# hcfc1b Host cell factor 1 in Danio rerio

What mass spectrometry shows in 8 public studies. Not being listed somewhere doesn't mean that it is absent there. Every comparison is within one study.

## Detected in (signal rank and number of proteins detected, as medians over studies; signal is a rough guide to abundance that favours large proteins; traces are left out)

* larval trunk	#230 of 5700 (1 study)
* PAC2 cells	#1100 of 6400 (1 study)
* atrium	#1200 of 5300 (1 study)
* ventricle	#1300 of 5000 (1 study)
* liver	#1500 of 5200 (1 study)
* embryo	#910 of 1500 (1 study)
* sperm	#1600 of 4700 (1 study)
* eye	#1300 of 2700 (1 study)
* endothelial cells	#1400 of 2000 (1 study)